**psmf1 (Proteasome inhibitor PI31 subunit), Danio rerio**

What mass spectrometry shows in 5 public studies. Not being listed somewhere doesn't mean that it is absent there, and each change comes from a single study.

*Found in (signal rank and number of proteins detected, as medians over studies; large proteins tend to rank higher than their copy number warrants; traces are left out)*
• embryo; no. 880 of 3800 (1 study)
• liver; no. 1200 of 5200 (1 study)
• sperm; no. 1500 of 4700 (1 study)
• ventricle; no. 2100 of 5000 (1 study)
• PAC2 cells; no. 2600 of 6400 (1 study)
• atrium; no. 2700 of 5300 (1 study)

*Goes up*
• day 14 (stationary phase) vs day 8 (exponential phase) [zebrafish PAC2 embryonic cell line cultured cells]: 1.5x (n=4)
• day 28 (late stationary phase) vs day 4 (early exponential phase) [zebrafish PAC2 embryonic cell line cultured cells]: 1.5x (n=3)